**Proteins in the EDTA-soluble matrix of Pacific abalone (Haliotis discus hannai) shell heated to 300 °C**

Abalone shells were heated to 300 °C, soaked in sodium hydroxide to strip off adhering soft tissue, then powdered and dissolved in EDTA. The proteins released into solution make up the soluble organic matrix, part of the small protein fraction that helps direct calcium carbonate crystal growth in nacre and prism layers. Because this species has few curated sequences, proteins were identified by matching against sequences from many molluscs, so some names come from related species.

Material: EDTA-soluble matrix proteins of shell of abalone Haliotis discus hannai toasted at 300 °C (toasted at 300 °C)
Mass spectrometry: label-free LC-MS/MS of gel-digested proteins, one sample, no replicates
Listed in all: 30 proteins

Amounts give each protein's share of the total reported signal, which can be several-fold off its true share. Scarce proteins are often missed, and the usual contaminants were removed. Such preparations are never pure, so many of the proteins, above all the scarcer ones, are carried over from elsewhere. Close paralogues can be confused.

gene_or_accession,name,organism,share (%)
A0A7G7P0F1,Carbonic anhydrase,Haliotis discus,60
hgca1,Carbonic anhydrase,Haliotis discus,22
H1,Hemocyanin isoform 1,Haliotis discus,4.5
CGI_10026681,Ubiquitin,Magallana gigas,2.6
A0A0D3LSL1,Beta-actin,Azumapecten farreri,2
B3TK83,Beta-actin 2,Haliotis discus,2
G0YFD8,Histone H2A,Mytilus edulis,0.86
LOTGIDRAFT_175997,Histone H4,Lottia gigantea,0.82
A0A650A878,Lustrin A,Haliotis discus,0.73
H2,Hemocyanin type 2,Haliotis discus,0.63
H6BD30,GAPDH gliceraldehide 3 phosphate dehydrogenase,Ostrea edulis,0.49
A0A077D3S6,Glyceraldehyde-3-phosphate dehydrogenase,Mytilus galloprovincialis,0.48
C4PFQ9,Hemocyanin,Haliotis discus,0.37
A0A141BGR0,Beta-catenin,Pinctada fucata,0.37
E7CZG3,Elongation factor 1-alpha,Anadara sp. KJP-2011,0.33
H3,Histone 3,Tectonatica sagraiana,0.19
LOTGIDRAFT_186501,Tubulin beta chain,Lottia gigantea,0.15
MCOR_43578,Fructose-bisphosphate aldolase,Mytilus coruscus,0.14
B7U5G2,LIM protein,Haliotis discus,0.13
C0Q70_13617,Proteasome subunit alpha type,Pomacea canaliculata,0.11
KP79_PYT15010,ATP synthase subunit alpha,Mizuhopecten yessoensis,0.11
LOC115216099,Proteasome subunit alpha type,Octopus sinensis,0.1
EGW08_023421,ATP synthase subunit beta,Elysia chlorotica,0.098
G4V2C2,Fasciclin domain-containing protein,Haliotis discus,0.081
106052254,Thioredoxin domain-containing protein,Biomphalaria glabrata,0.078
C0Q70_17896,Heat shock protein 70 family protein 5,Pomacea canaliculata,0.067
HSP60,Heat shock protein 60,Anadara broughtonii,0.067
B3VDE4,Glutathione transferase,Haliotis discus,0.041
B6RB63,Protein disulfide-isomerase,Haliotis discus,0.028
EGW08_005839,Troponin T,Elysia chlorotica,0.023

Carbonic anhydrase, which supplies bicarbonate for calcification and is a well-known shell matrix component, accounts for most of the signal, and the nacre protein lustrin A is also detected. Much of the remainder consists of ordinary cellular and hemolymph proteins such as hemocyanin, actin, histones, ubiquitin and glycolytic enzymes. These are often reported in mollusc shell proteomes and are thought to come from mantle cells or hemolymph trapped in the shell as it grows.